# Cebpzos, Protein CEBPZOS in Mus musculus

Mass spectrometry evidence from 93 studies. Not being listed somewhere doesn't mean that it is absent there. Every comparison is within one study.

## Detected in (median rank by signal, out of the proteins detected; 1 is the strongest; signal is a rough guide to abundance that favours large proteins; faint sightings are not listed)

- kidney tubules  rank 1700 of 6100 (2 studies, 1600 to 1800)
- left ventricle  rank 1700 of 4900 (4 studies, 1100 to 2600)
- heart  rank 1900 of 4600 (14 studies, middle half 1400 to 2200)
- retina  rank 2100 of 5400 (4 studies, 1300 to 3100)
- right ventricle  rank 2000 of 4900 (3 studies, 1000 to 2300)
- cardiomyocytes  rank 2300 of 5800 (2 studies, 1500 to 3000)
- GT1-7 cells  rank 2200 of 4200 (1 study)
- skeletal muscle  rank 2800 of 6500 (3 studies, 2600 to 4100)
- quadriceps muscle  rank 2500 of 4700 (2 studies, 1500 to 3500)
- brown adipose tissue  rank 2900 of 6000 (4 studies, 2400 to 3600)
- kidney  rank 3500 of 7400 (7 studies, 2400 to 7200)
- hypothalamus  rank 3300 of 6600 (2 studies, 2700 to 3900)
- soleus muscle  rank 2900 of 4900 (4 studies, 2600 to 3300)
- BV-2 cells  rank 3800 of 8100 (1 study)
- heart left ventricle  rank 2800 of 4600 (2 studies, 2200 to 3500)
- spinal cord stem cell cultures  rank 3900 of 7700 (1 study)
- mIMCD3 cells  rank 3300 of 5500 (1 study)
- cardiac outflow tract  rank 3600 of 6200 (1 study)
- microglia  rank 3600 of 6100 (4 studies, 2900 to 5000)
- glomerulus  rank 4100 of 7400 (2 studies, 4000 to 4200)
- diaphragm  rank 3800 of 6100 (1 study)
- cerebellum  rank 3900 of 6500 (2 studies)
- embryonic fibroblasts  rank 4300 of 7600 (6 studies, 2200 to 5800)
- mini-oocytes  rank 3800 of 6000 (1 study)
- liver  rank 4000 of 6500 (12 studies, middle half 3400 to 4500)
- pluripotent stem cells  rank 4200 of 7000 (1 study)
- adipose tissue  rank 4100 of 6500 (1 study)
- intestinal epithelial cells  rank 4400 of 7300 (1 study)
- intestine  rank 4600 of 7800 (2 studies, 3600 to 5500)
- hepatoma cells  rank 4900 of 8600 (1 study)
- astrocytes  rank 4100 of 6100 (1 study)
- pancreatic cancer cells  rank 4500 of 7100 (1 study)
- hippocampus  rank 4300 of 6400 (2 studies, 4200 to 4500)
- MIN6 cells  rank 5000 of 8300 (1 study)
- colon  rank 5500 of 8800 (1 study)
- brain  rank 5400 of 8300 (3 studies, 4600 to 6500)
- Hepa 1-6 cells  rank 5400 of 7800 (1 study)
- visceral adipose tissue  rank 5800 of 8700 (1 study)
- subcutaneous adipose tissue  rank 5800 of 8700 (1 study)

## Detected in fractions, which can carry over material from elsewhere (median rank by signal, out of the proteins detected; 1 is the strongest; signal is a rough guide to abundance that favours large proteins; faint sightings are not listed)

- bone marrow-derived macrophages, phagosomes  rank 530 of 2100 (1 study)
- heart, mitochondria  rank 880 of 3000 (1 study)

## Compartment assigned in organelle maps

- mitochondrion  liver

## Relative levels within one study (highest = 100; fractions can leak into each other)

- right ventricle 100, left ventricle 54, left atrium 18, right atrium 12
- BV-2 cells 100, microglia 33

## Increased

- B cells purified from lymph nodes of adult C57BL/6 mice | anti-CD40 (40 h) vs naive | quantified only in CD40 (n=3)
- biceps femoris muscle of young mice | voluntary wheel running vs sedentary, female mice at ZT4 | 5× (n=3)
- mouse C3H10T1/2 cells | Acly shRNA knockdown vs control | 1.6× (n=3)
- mouse CD8 T cells activated and expanded in culture for 8 days | Dot1l knockout vs wild type | 1.9× (n=4)
- gastrocnemius muscle of adult male mice | COX10 knockout vs wild type | quantified only in COX10 knockout (n=3)
- kidney of C57BL/6J mice | 4 weeks vs 1 week of age | 2.1× (n=10)
- liver of male C57BL/6 mice | NPLC0393 vs no NPLC0393, both with CCl4 | 1.4× (n=3)
- ultrapure mitochondria isolated from liver of adult male C57BL/6N mice on a chow diet | IMT vs vehicle, both on a chow diet | 2.5× (n=3)
- mouse MIN6 pancreatic beta-cells | Tmed6 knockdown vs control | 1.7× (n=4)

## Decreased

- kidney of adult male C57BL/6 mice | sepsis-associated acute kidney injury vs sepsis without kidney injury, both 24 h after LPS | 1.8× (n=6)
- lung tissue of mice | bleomycin-induced fibrosis at day 28 vs healthy day 0 | 1.6× (n=4)
- CD11b-positive microglia isolated from cerebrum of mice | APP NL-G-F knock-in vs wild type, 12 months old | 1.9× (n=3)
- right ventricle of mice | Pkp2 conditional knockout vs control | 2× (n=5)
- spleen of C57BL/6J mice | 4 weeks vs 1 week of age | 1.8× (n=10)

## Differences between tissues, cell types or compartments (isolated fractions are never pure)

- heart tissue of mice | left atrium vs left ventricle | 2.9× lower (n=3)
- heart tissue of mice | right atrium vs right ventricle | 7.9× lower (n=3)